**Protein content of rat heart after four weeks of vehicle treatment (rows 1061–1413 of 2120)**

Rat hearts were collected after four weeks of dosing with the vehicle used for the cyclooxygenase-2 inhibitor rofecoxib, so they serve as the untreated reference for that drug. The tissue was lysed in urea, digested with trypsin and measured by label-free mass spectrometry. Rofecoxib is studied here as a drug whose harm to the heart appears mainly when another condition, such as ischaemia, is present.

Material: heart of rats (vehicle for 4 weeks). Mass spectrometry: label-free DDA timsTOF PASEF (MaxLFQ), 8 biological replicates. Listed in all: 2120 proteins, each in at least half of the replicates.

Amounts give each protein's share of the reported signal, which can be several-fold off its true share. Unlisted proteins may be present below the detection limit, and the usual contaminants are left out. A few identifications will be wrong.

Gene,Protein id,Name,Share (ppm)
Ptges3,P83868,Prostaglandin E synthase 3,110
Ddx5,A0A8I5ZYB4,Probable ATP-dependent RNA helicase DDX5,110
Cops5,F7EUU4,COP9 signalosome subunit 5,110
Rps8,P62243,Small ribosomal subunit protein eS8,110
Usp5,D3ZVQ0,Ubiquitin carboxyl-terminal hydrolase,110
Acin1,A0A8I6AU50,Apoptotic chromatin condensation inducer 1,110
Snrnp70,A0A8I6G5W4,U1 small nuclear ribonucleoprotein 70 kDa,110
Ciapin1,Q5XID1,Anamorsin,110
Slc25a10,A0A8I5Y824,Mitochondrial dicarboxylate carrier,100
Ddx6,D3ZD73,RNA helicase,100
Sync,D3ZM91,Syncoilin (Predicted),100
Tatdn1,A0A8I5Y226,TatD DNase domain-containing 1,100
Mypn,A0A0G2K046,Myopalladin,100
Vnn1,Q4KLZ0,Vanin 1,100
Ktn1,A0A8I6ACR7,Kinectin 1,100
Hspa12b,D3ZVM5,Heat shock protein family A (Hsp70) member 12B,100
Rps4x,A0A0H2UHX3,40S ribosomal protein S4,100
Napa,P54921,Alpha-soluble NSF attachment protein,100
Rbbp4,A0A8I6AQI0,"RB-binding protein 4, chromatin-remodeling factor",100
Dglucy,A0A8I5ZU77,D-glutamate cyclase,100
Tecr,A0A8I6AI38,Very-long-chain enoyl-CoA reductase,100
ENSRNOG00000068816,A0A8I6AF38,"39S ribosomal protein L50, mitochondrial",100
Gprin3,A0A8I6A8S7,GPRIN family member 3,100
Rars1,P40329,"Arginine--tRNA ligase, cytoplasmic",100
Kng2,A0A8I6AXR2,Kininogen 2,100
Akt2,P47197,RAC-beta serine/threonine-protein kinase,100
Dpp3,O55096,Dipeptidyl peptidase 3,100
Psma3,A0A8L2Q4S0,Proteasome subunit alpha type,100
Tsg101,Q6IRE4,Tumor susceptibility gene 101 protein,100
Cand2,Q9R0L4,Cullin-associated NEDD8-dissociated protein 2,100
Rnf114,A0A8L2QZW8,E3 ubiquitin-protein ligase RNF114,100
Akap1,F1LMK0,"A kinase (PRKA) anchor protein 1, isoform CRA_b",100
Mrpl12,D3ZXF9,Mitochondrial ribosomal protein L12,100
Aip,A0A8L2PZ29,AH receptor-interacting protein,100
Enah,A0A8I5Y4S4,"ENAH, actin regulator",100
Trnt1,Q4VBH2,tRNA nucleotidyl transferase 1,100
Bcs1l,A0A8I6G9R3,"BCS1 homolog, ubiquinol-cytochrome c reductase complex chaperone",100
Mpi,A0A8I6ARZ5,Mannose-6-phosphate isomerase,100
Arpc1a,A0A8I5Y805,Actin-related protein 2/3 complex subunit,100
Nt5c3a,A0A0G2K097,5'-nucleotidase,100
Gimap4,Q6IRE3,GIMAP4,100
Nubp1,Q5I0L4,Cytosolic Fe-S cluster assembly factor NUBP1,100
Ank3,A0A8I5ZUT6,Ankyrin-3,100
Ndufb2,B2RYU0,"NADH dehydrogenase [ubiquinone] 1 beta subcomplex subunit 2, mitochondrial",100
Podxl,Q9WTQ2,Podocalyxin,100
Clptm1,B2RYF6,CLPTM1 regulator of GABA type A receptor forward-trafficking,99
Tsn,E9PT79,Translin,99
Timm17a,A0A8I6ANA6,Mitochondrial import inner membrane translocase subunit TIM17,99
Hmox2,P23711,Heme oxygenase 2,99
Aamdc,A0A8I6AGT5,"Adipogenesis-associated, Mth938 domain-containing",99
Mipep,Q01992,Mitochondrial intermediate peptidase,99
Dip2c,A0A8I6ASD3,Disco-interacting protein 2 homolog C,99
Ide,P35559,Insulin-degrading enzyme,98
Sbds,A0A8L2PYQ8,Ribosome maturation protein SBDS,98
Rhot1,F7EK49,Mitochondrial Rho GTPase,98
Clint1,A0A0G2JW94,Clathrin interactor 1,98
Prpf8,A0A0G2K5V6,Pre-mRNA-processing factor 8,98
Cd48,P10252,CD48 antigen,98
Oxr1,A0A0G2K7Y2,Oxidation resistance protein 1,98
Cfb,G3V615,Complement factor B,98
Vat1,Q3MIE4,Synaptic vesicle membrane protein VAT-1 homolog,97
Filip1,Q8K4T4,Filamin-A-interacting protein 1,97
Rras2,Q5BJU0,RAS-related 2,97
Add1,Q63028,Alpha-adducin,97
Ddx17,E9PT29,RNA helicase,97
Eml1,A0A8I6A157,Echinoderm microtubule-associated protein-like 1,97
Api5,A0A8I5ZQJ6,Apoptosis inhibitor 5,97
G3bp2,F7F5P9,G3BP stress granule assembly factor 2,96
Tmf1,A0A0G2JZ48,"RCG56136, isoform CRA_a",96
Triap1,D3ZY71,TP53 regulated inhibitor of apoptosis 1,96
Pdia6,A0A8I5Y7R1,Protein disulfide-isomerase A6,96
Mrps6,A0A8I5ZVY2,Mitochondrial ribosomal protein S6,96
Nucb1,Q63083,Nucleobindin-1,96
Plpbp,A0A8I5YBG7,Pyridoxal phosphate homeostasis protein,96
Atp6v1a,D4A133,H(+)-transporting two-sector ATPase,96
Capg,Q6AYC4,Macrophage-capping protein,96
Iqgap1,G3V7Q7,"IQ motif containing GTPase activating protein 1 (Predicted), isoform CRA_b",95
Uso1,P41542,General vesicular transport factor p115,95
Mtres1,A0A8I6A8Y4,Mitochondrial transcription rescue factor 1,95
Strap,Q5XIG8,Serine-threonine kinase receptor-associated protein,95
Homer1,Q9Z214,Homer protein homolog 1,95
Paics,A0A8I6A960,Bifunctional phosphoribosylaminoimidazole carboxylase/phosphoribosylaminoimidazole succinocarboxamide synthetase,95
Qki,D4A2X0,Protein quaking-like,95
Park7,A0A8L2QD92,protein deglycase,95
Dnajb4,Q5XIP0,"DnaJ (Hsp40) homolog, subfamily B, member 4",95
Cald1,A0A0G2JTV2,Non-muscle caldesmon,94
Dcps,A0A8J8XPQ6,m7GpppX diphosphatase,94
Ubap2l,A0A8I5ZUK2,Ubiquitin-associated protein 2-like,94
Parva,Q9HB97,Alpha-parvin,94
Spart,E9PT90,Spartin,94
Sccpdh,Q6AY30,Saccharopine dehydrogenase-like oxidoreductase,94
Nars1,F1LPV0,asparagine--tRNA ligase,94
Mycbp,A0A8I5ZT87,Myc-binding protein,94
Fubp1,Q32PX7,Far upstream element-binding protein 1,94
Psmc6,A0A8I5ZU65,"Proteasome 26S subunit, ATPase 6",93
Copb1,P23514,Coatomer subunit beta,93
Nlrx1,A0A0G2K1Q1,NLR family member X1,93
Bax,G3V8T9,Apoptosis regulator BAX,93
Abcf1,A0A8L2PZQ3,ATP-binding cassette sub-family F member 1,93
Tpp2,A0A8L2R9L9,Tripeptidyl-peptidase 2,93
Rpn2,A0A0G2K757,Dolichyl-diphosphooligosaccharide--protein glycosyltransferase subunit 2,93
Dlg1,A0A0G2K1M2,Disks large homolog 1,93
Eif4g2,A0A8I6A1T4,"Eukaryotic translation initiation factor 4, gamma 2",92
Pxmp2,Q07066,Peroxisomal membrane protein 2,92
Myo1c,A0A8L2QFL2,Unconventional myosin-Ic,92
Abcb7,Q704E8,"Iron-sulfur clusters transporter ABCB7, mitochondrial",92
Cul3,B5DF89,Cullin-3,92
Pabpc4,G3V9N0,Polyadenylate-binding protein,92
Bckdk,Q00972,Branched-chain alpha-ketoacid dehydrogenase kinase,92
Pgrmc2,Q5XIU9,Membrane-associated progesterone receptor component 2,92
Trappc3,A0A8I5Y7K3,Trafficking protein particle complex subunit,92
Ppp1r14c,Q8R4R9,Protein phosphatase 1 regulatory subunit 14C,91
Tom1l2,A0A8I5ZP70,Target of myb1-like 2 membrane-trafficking protein,91
Pitrm1,A0A0G2K6D5,"Presequence protease, mitochondrial",91
Nutf2,P61972,Nuclear transport factor 2,91
Anp32a,A0A8I6A5S9,Acidic leucine-rich nuclear phosphoprotein 32 family member A,90
Stk24,A0A8I5ZTB6,Serine/threonine-protein kinase 24,90
P02761,P02761,Major urinary protein,90
Slc28a2,Q62773,Sodium/nucleoside cotransporter 2,90
Psma7,P48004,Proteasome subunit alpha type-7,89
Lims1,C0KUC6,LIM and senescent cell antigen-like-containing domain protein,89
Thop1,P24155,Thimet oligopeptidase,89
Ybx3,Q62764,Y-box-binding protein 3,89
Exoc6,O54923,Exocyst complex component 6,89
Trak1,D4ACC5,Trafficking kinesin protein 1,89
Ptgr3,D4A264,"Zinc binding alcohol dehydrogenase, domain containing 2",89
Phyh,P57093,"Phytanoyl-CoA dioxygenase, peroxisomal",89
Itpa,A0A8I6AG77,Inosine triphosphate pyrophosphatase,89
Rps13,P62278,Small ribosomal subunit protein uS15,89
L2hgdh,A0A8I6A287,L-2-hydroxyglutarate dehydrogenase,89
H1-5,D3ZBN0,Histone H1.5,89
Khsrp,Q99PF5,Far upstream element-binding protein 2,89
Mia3,A0A0G2JVM2,MIA SH3 domain ER export factor 3,89
AABR07044388.2,A0A8I6AJ44,Tenascin XB,88
Sord,P27867,Sorbitol dehydrogenase,88
Eif1ax,A0A8I6A8I7,Eukaryotic translation initiation factor 4C,88
Gcat,A0A0G2K2Q2,Glycine C-acetyltransferase,88
Eif2s2,A0A8I6A6W5,Eukaryotic translation initiation factor 2 subunit beta,88
Rab8a,P35280,Ras-related protein Rab-8A,88
Cd34,B1PLB1,CD34 antigen (Predicted),88
Mapk3,A0A8L2R3C3,Mitogen-activated protein kinase,88
Ralb,F1LQ62,small monomeric GTPase,88
Scamp1,P56603,Secretory carrier-associated membrane protein 1,88
Plg,A0A8I5ZVK5,Plasminogen,88
Mff,A0A8I5ZW06,Mitochondrial fission factor,88
Lrrfip2,A0A8I5ZUL9,Leucine-rich repeat flightless-interacting protein 2,88
Ankrd1,Q8R560,Ankyrin repeat domain-containing protein 1,88
Eif3h,Q6P9U8,Eukaryotic translation initiation factor 3 subunit H,87
Acy1a,Q6AYS7,Aminoacylase-1A,87
L3hypdh,D3ZV91,trans-L-3-hydroxyproline dehydratase,87
Agrn,F1LPF2,Agrin,87
Cfi,A0A8I6AAQ9,Complement factor I,87
Pcnp,A0A8I5ZNV8,PEST proteolytic signal-containing nuclear protein,87
Syncrip,A0A0G2K9J1,Heterogeneous nuclear ribonucleoprotein Q,87
Slc27a1,A0A8I5YCE2,Long-chain fatty acid transport protein 1,87
Rtca,F6PU86,RNA 3'-terminal-phosphate cyclase (ATP),87
Luc7l2,A0A8I6A5U6,LUC7-like 2 pre-mRNA-splicing factor,86
Gfus,A0A8I6A7C3,GDP-L-fucose synthase,86
Smc3,F1LQB2,Structural maintenance of chromosomes protein,86
Eea1,F1LUA1,Early endosome antigen 1,86
Pdlim4,M0R4H5,PDZ and LIM domain protein 4,86
Gcn1,F1LRI5,GCN1 activator of EIF2AK4,86
Akap12,Q5QD51,A-kinase anchor protein 12,86
Qars1,Q66H61,Glutamine--tRNA ligase,86
Atad3a,Q3KRE0,ATPase family AAA domain-containing protein 3A,86
Cul4a,A0A8I5ZQ39,Cullin 4A,86
Pgm2,F7FLB2,Phosphoglucomutase 2,86
Eif3b,Q4G061,Eukaryotic translation initiation factor 3 subunit B,86
Csnk2a1,P19139,Casein kinase II subunit alpha,85
Strn3,P58405,Striatin-3,85
Capza1,B2GUZ5,F-actin-capping protein subunit alpha-1,85
Itih1,F7EYX4,"Inter-alpha trypsin inhibitor, heavy chain 1",85
Afg1l,A0A8I5ZXV9,AFG1-like ATPase,85
Csnk2b,P67874,Casein kinase II subunit beta,85
Usp24,A0A8I6A2B7,ubiquitinyl hydrolase 1,85
Kctd12,A0A8I5Y7I2,Potassium channel tetramerization domain-containing 12,85
Kars1,Q5XIM7,Lysine--tRNA ligase,85
Tmed7,D3ZTX0,Transmembrane emp24 domain-containing protein 7,85
Hypk,A0A8I6A9K9,Huntingtin-interacting protein K,85
Cops3,Q68FW9,COP9 signalosome complex subunit 3,85
Rdx,A0A8I5ZR70,Radixin,85
Dnm2,P39052,Dynamin-2,85
Dnajc11,A0A8I6AVF4,DnaJ heat shock protein family (Hsp40) member C11,84
Agk,D3Z9L0,"Acylglycerol kinase, mitochondrial",84
Glg1,Q62638,Golgi apparatus protein 1,84
Gclm,P48508,Glutamate--cysteine ligase regulatory subunit,84
Kyat1,A0A8I6AEE2,Kynurenine--oxoglutarate transaminase 1,84
Dsc2,A0A0G2K3I3,Desmocollin 2,84
Isoc2b,A0A8L2QD03,Isochorismatase domain-containing 2b,84
Tubb6,Q4QQV0,Tubulin beta chain,84
Fech,D3ZBM3,Ferrochelatase,84
Cryl1,Q811X6,Lambda-crystallin homolog,84
Tom1,A0A8I6ACG3,Target of myb1 membrane-trafficking protein,83
Copa,A0A8I5ZNF1,Coatomer subunit alpha,83
Ecsit,Q5XIC2,"Evolutionarily conserved signaling intermediate in Toll pathway, mitochondrial",83
Selenoo,A0A0G2K1N9,Selenoprotein O,83
Flnb,A0A0G2JXT8,Filamin B,82
Msrb2,A0A8I6A270,Peptide-methionine (R)-S-oxide reductase,82
Prkcsh,A0A8I6ADW9,Glucosidase 2 subunit beta,82
Hebp1,B4F7C7,Hebp1 protein,82
Rdh14,D3ZUY0,Retinol dehydrogenase 14,82
Aak1,A0A8I6ALS6,AP2-associated protein kinase 1,82
Ak4,A0A8L2QYP3,"Adenylate kinase 4, mitochondrial",82
Txnrd2,Q9Z0J5,"Thioredoxin reductase 2, mitochondrial",81
Mpp7,A0A8I6A9Z1,MAGUK p55 subfamily member 7,81
Copb2,O35142,Coatomer subunit beta',81
Hnrnpa0,F1M3H8,Heterogeneous nuclear ribonucleoprotein A0,81
Rpl4,Q6P3V9,60S ribosomal protein L4,81
Hbs1l,Q6AXM7,HBS1-like protein,81
Mrpl22,P0C2C0,Large ribosomal subunit protein uL22m,81
Ddx39b,A0A8I6A103,RNA helicase,81
Trabd,D3ZML4,Similar to RIKEN cDNA 5730502D15 gene (Predicted),81
Septin8,B0BNF1,Septin-8,81
Tnpo1,A0A8I6AG33,Transportin 1,81
Stoml2,Q4FZT0,"Stomatin-like protein 2, mitochondrial",81
Ddx1,Q641Y8,ATP-dependent RNA helicase DDX1,81
Ctsl,P07154,Procathepsin L,81
Stk38l,A4GW50,non-specific serine/threonine protein kinase,81
Rps27,Q71TY3,Small ribosomal subunit protein eS27,81
Golgb1,A0A8I5ZUB6,Golgin B1,81
Plin5,M0R7Z9,Perilipin-5,80
Acacb,A0A0G2K1F2,acetyl-CoA carboxylase,80
Btf3l4,D4A3I4,Transcription factor BTF3,80
Cars2,A0A8I5ZXZ9,cysteine--tRNA ligase,80
Cacybp,Q6AYK6,Calcyclin-binding protein,80
Clpx,A0A8I5ZTK0,"ATP-dependent Clp protease ATP-binding subunit clpX-like, mitochondrial",80
Map2k4,Q4KSH6,Dual specificity mitogen-activated protein kinase kinase 4,80
Nrp1,Q9QWJ9,Neuropilin-1,80
Rps7,P62083,Small ribosomal subunit protein eS7,80
Grb14,A0A0G2K3B0,Growth factor receptor-bound protein 14,80
Ndufaf6,A0A0H2UI06,"NADH dehydrogenase (ubiquinone) complex I, assembly factor 6",80
Cul5,A0A0H2UHG3,Cullin-5,80
Vps28,A0A0H2UHM0,Vacuolar protein sorting-associated protein 28 homolog,79
Dynll2,Q78P75,"Dynein light chain 2, cytoplasmic",79
Nol3,Q62881,Nucleolar protein 3,79
Mrps30,A0A8I6AUY4,Mitochondrial ribosomal protein S30,79
Lcp1,A0A0G2K014,Lymphocyte cytosolic protein 1,79
Elob,P62870,Elongin-B,79
Camk2d,P15791,Calcium/calmodulin-dependent protein kinase type II subunit delta,79
Oxsm,G3V6R7,"3-oxoacyl-[acyl-carrier-protein] synthase, mitochondrial",79
Gucy1b1,P20595,Guanylate cyclase soluble subunit beta-1,79
Prpf19,Q9JMJ4,Pre-mRNA-processing factor 19,79
Ap2a1,A0A8I6A4J2,AP-2 complex subunit alpha,78
Usp9x,A0A0G2K2C7,ubiquitinyl hydrolase 1,78
Pxn,Q66H76,Paxillin,78
Hint3,A0A8I5Y9H6,Adenosine 5'-monophosphoramidase HINT3,78
Efemp1,O35568,EGF-containing fibulin-like extracellular matrix protein 1,78
Ptges2,D4AE56,Prostaglandin E synthase 2,78
Pkia,A0A8I5Y0V3,cAMP-dependent protein kinase inhibitor alpha,78
Tmed10,Q63584,Transmembrane emp24 domain-containing protein 10,78
Erc1,A0A0G2JYT1,ELKS/Rab6-interacting/CAST family member 1,78
Sparc,P16975,SPARC,78
Hdac2,A0A8I6AP99,Histone deacetylase 2,78
Tamm41,D3ZKT0,"Phosphatidate cytidylyltransferase, mitochondrial",78
Ca4,P48284,Carbonic anhydrase 4,78
Cct7,A0A8I6AR12,T-complex protein 1 subunit eta,78
Tollip,A2RUW1,Toll-interacting protein,78
Pls3,Q63598,Plastin-3,78
Ro60,D3ZRN5,"Ro60, Y RNA-binding protein",78
Prps1,P60892,Ribose-phosphate pyrophosphokinase 1,78
Cox15,D4A414,"COX15 homolog, cytochrome c oxidase assembly protein (Yeast), isoform CRA_a",77
Sugt1,A0A8I6A2D1,Protein SGT1 homolog,77
Actr1b,A0A8I6AKZ9,Actin-related protein 1B,77
Rpia,A0A8I6AS52,ribose-5-phosphate isomerase,77
Nadk2,A0A8I5ZN07,"NAD kinase 2, mitochondrial",77
Gps1,A0A0G2JT06,COP9 signalosome complex subunit 1,77
Nmt1,Q8K1Q0,Glycylpeptide N-tetradecanoyltransferase 1,77
Ppat,P35433,Amidophosphoribosyltransferase,77
Gspt1,F7F6J0,G1 to S phase transition 1,77
Ifi47,E9PU10,Interferon gamma-inducible protein 47,77
Epb41l2,A0A0G2K162,Erythrocyte membrane protein band 4.1-like 2,77
Psma4,P21670,Proteasome subunit alpha type-4,77
Snx2,A0A8I6A678,Sorting nexin-2,77
Phldb1,A0A0G2JV32,Pleckstrin homology-like domain family B member 1,77
Rps17,P04644,Small ribosomal subunit protein eS17,77
Abcf2,A0A096MIV5,ATP-binding cassette subfamily F member 2,76
Inhca,A0A0G2K896,Similar to RIKEN cDNA 1300017J02,76
Ap2a2,P18484,AP-2 complex subunit alpha-2,76
Ap2b1,P62944,AP-2 complex subunit beta,76
Spryd4,A0A8I6AD59,SPRY domain-containing protein 4,76
Prepl,Q5HZA6,Prolyl endopeptidase-like,76
Mfn2,Q8R500,Mitofusin-2,75
Sh3bgrl,A0A8I6GHH3,SH3 domain-binding glutamate-rich protein-like,75
Pacsin3,A0A8I6AS02,Protein kinase C and casein kinase substrate in neurons 3,75
Atl2,F1LQ09,Atlastin GTPase 2,75
Lmnb2,A0A8I5ZMS1,Lamin B2,75
Ddb1,A0A8I6GH75,DNA damage-binding protein 1,75
Sf3b5,D4A5T1,Splicing factor 3B subunit 5,75
Mapre1,Q66HR2,Microtubule-associated protein RP/EB family member 1,75
Farsb,A0A8I6ASF2,phenylalanine--tRNA ligase,75
S100a16,B0BMX3,"S100 calcium binding protein A16 (Predicted), isoform CRA_a",75
Nudc,Q63525,Nuclear migration protein nudC,75
Xpnpep1,O54975,Xaa-Pro aminopeptidase 1,75
Crk,Q63768,Adapter molecule crk,75
Ilf3,Q9JIL3,Interleukin enhancer-binding factor 3,75
Cisd3,A0A8I6A7A0,CDGSH iron sulfur domain 3,75
Atp6v1b2,P62815,"V-type proton ATPase subunit B, brain isoform",74
Bola1,Q06C60,BolA family member 1,74
Gpc4,Q642B0,Glypican 4,74
Ppp1cc,P63088,Serine/threonine-protein phosphatase PP1-gamma catalytic subunit,74
G6pc1,A0A0G2JWZ2,Amine oxidase,74
Psmb3,A0A8L2R7U6,Proteasome subunit beta,74
Smyd2,Q7M6Z3,N-lysine methyltransferase SMYD2,74
Rps15,P62845,Small ribosomal subunit protein uS19,74
Ndufaf4,Q9NQR8,NADH dehydrogenase [ubiquinone] 1 alpha subcomplex assembly factor 4,74
Dhrs11,A0A8I6AKI1,Dehydrogenase/reductase 11,74
Itih4,Q5EBC0,"Inter alpha-trypsin inhibitor, heavy chain 4",74
Snrpd1,B2RZB7,Small nuclear ribonucleoprotein Sm D1,73
Gmps,Q4V7C6,GMP synthase [glutamine-hydrolyzing],73
Pcbp2,A0A0G2KBC5,Poly(rC)-binding protein 2,73
Cfh,G3V9R2,Complement factor H,73
Cyrib,A0A0G2JXI6,CYFIP-related Rac1 interactor B,73
Nenf,Q6IUR5,Neudesin,73
Trim25,D4A9N5,Tripartite motif-containing 25,72
Plcb3,A0A8I5ZLC4,"1-phosphatidylinositol 4,5-bisphosphate phosphodiesterase",72
Glul,P09606,Glutamine synthetase,72
Gsk3a,P18265,Glycogen synthase kinase-3 alpha,72
Nae1,Q9Z1A5,NEDD8-activating enzyme E1 regulatory subunit,72
Atxn2,A0A8I6ATU9,Ataxin 2,72
As3mt,Q8VHT6,Arsenite methyltransferase,72
Pcbp1,A0A8I6AH91,Poly(rC)-binding protein 1,72
Lrrc59,Q5RJR8,Leucine-rich repeat-containing protein 59,72
Ambp,Q64240,Protein AMBP,72
Gsta3,P04904,Glutathione S-transferase alpha-3,71
Svil,A0A8I6A8S3,Supervillin,71
Rbmxrtl,P84586,"RNA-binding motif protein, X chromosome retrogene-like",71
Pdk4,A0A8I6GLB7,Protein-serine/threonine kinase,71
Ndufaf2,A0A0G2JZF6,NADH:ubiquinone oxidoreductase complex assembly factor 2,71
Hmga1,Q8K585,High mobility group protein HMG-I/HMG-Y,70
Gsta4,P14942,Glutathione S-transferase alpha-4,70
Gstz1,A0A8L2QW65,maleylacetoacetate isomerase,70
Echdc2,A0A8I5Y213,Enoyl CoA hydratase domain-containing 2,70
Oxa1l,A0A8I6AQW6,"OXA1L, mitochondrial inner membrane protein",70
Map2k2,P36506,Dual specificity mitogen-activated protein kinase kinase 2,70
Eif6,Q3KRD8,Eukaryotic translation initiation factor 6,70
Gars1,Q5I0G4,Glycine--tRNA ligase,70
Arpc4,A0A8I6ALX8,Actin-related protein 2/3 complex subunit 4,70
Elavl1,B5DF91,ELAV-like protein 1,70
Tpd52l2,Q6PCT3,Tumor protein D54,70
Trip11,D4ABD7,Thyroid hormone receptor interactor 11,70
Tra2b,P62997,Transformer-2 protein homolog beta,69
Ubqln1,A0A140TAI1,"Ubiquilin 1, isoform CRA_b",69
Postn,A0A0G2K692,Periostin,69
Mapkapk2,F1M9C0,non-specific serine/threonine protein kinase,69
Limd1,B5DEH0,LIM domain-containing protein 1,69
Spag9,A0A8I5Y1R0,Sperm-associated antigen 9,69
Ddx19a,A0A8J8Y6U2,RNA helicase,69
Entpd2,O35795,Ectonucleoside triphosphate diphosphohydrolase 2,69
Aspn,M0R5F1,Asporin,68
Mcpt1,P09650,Mast cell protease 1,68
Rnf123,D3ZXK7,E3 ubiquitin-protein ligase RNF123,68
Fam136a,B0BN94,Protein FAM136A,68
Tppp,D3ZQL7,Tubulin polymerization-promoting protein,68